Alanine/arginine aminopeptidase (AAP1) in Saccharomyces cerevisiae [P37898]

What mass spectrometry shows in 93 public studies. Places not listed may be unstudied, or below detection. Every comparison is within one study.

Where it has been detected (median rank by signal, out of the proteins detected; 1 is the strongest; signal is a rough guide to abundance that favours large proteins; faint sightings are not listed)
- meiotic cells — rank 660 of 2600 (1 study)
- cultured cells — rank 720 of 3000 (83 studies, middle half 490 to 940)
- colonies — rank 1100 of 2500 (1 study)

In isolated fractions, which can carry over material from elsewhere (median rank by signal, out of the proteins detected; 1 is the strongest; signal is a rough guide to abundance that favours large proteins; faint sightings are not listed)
- cultured cells, soluble fraction — rank 420 of 2700 (2 studies, 360 to 470)
- cultured cells, cytosol — rank 470 of 2600 (1 study)
- cultured cells, insoluble fraction — rank 650 of 3000 (2 studies, 480 to 820)
- cultured cells, chromatin — rank 860 of 4300 (2 studies, 770 to 940)

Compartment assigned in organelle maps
- cytosol — yeast cells

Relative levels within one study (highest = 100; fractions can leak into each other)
- fractions of cultured cells: whole 100, ER membranes, Rtn1 immunoisolation 16, crude membranes 14, carbonate-washed membranes 12
- fractions of cultured cells: 50 kDa filter retentate 100, 100 kDa filter retentate 65
- fractions of cultured cells: cytosol 100, 3,000 g pellet 25, 6,000 g pellet 19, 12,000 g pellet 18, down to 78,000 g pellet 1

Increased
- soluble fraction of Saccharomyces cerevisiae cultures | 46 °C for 30 min vs 25 °C | 1.7× (n=3)
- Saccharomyces cerevisiae cells grown in synthetic complete glucose medium | ups1Δ vs wild type | 1.7× (n=4)
- chromatin fraction of alpha-factor G1-arrested Saccharomyces cerevisiae cells | Zeocin vs untreated, in wild-type cells | 1.3× (n=3)
- Saccharomyces cerevisiae cells | Hsf1 depletion with Msn2/Msn4 deletion vs wild type, at 37 °C for 60 min | 1.5× (n=3)
- Saccharomyces cerevisiae W303-derived yeast cells | pho81 deletion vs wild type, both under phosphate starvation | 1.6× (n=3)
- haploid Saccharomyces cerevisiae cells grown in SCD medium | prior heat shock vs no heat shock, 1 h glucose starvation | 1.7× (n=4)

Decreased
- glucose-limited chemostat cultures of Saccharomyces cerevisiae CEN.PK113-7D | two-compartment scale-down system with glucose gradients vs single well-mixed chemostat | 1.5× (n=18)
- Saccharomyces cerevisiae BY4741 yeast cells | spe1 deletion vs wild type, both under 6 h nitrogen starvation | 2.1× (n=4)

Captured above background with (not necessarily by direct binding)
- anti-HA pull-downs from Saccharomyces cerevisiae cell lysates | HA-PUB1 mutant N pull-down vs background control pull-down | 3.7× (n=5)

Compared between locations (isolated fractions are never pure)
- Saccharomyces cerevisiae cells expressing Elo3 bait grown in SCD complete medium | Elo3-isolated ER membranes vs whole cell lysate | 3.9× lower (n=3)
- Saccharomyces cerevisiae cells expressing Rtn1 bait grown in SCD complete medium | Rtn1-isolated ER membranes vs whole cell lysate | 3.6× lower (n=3)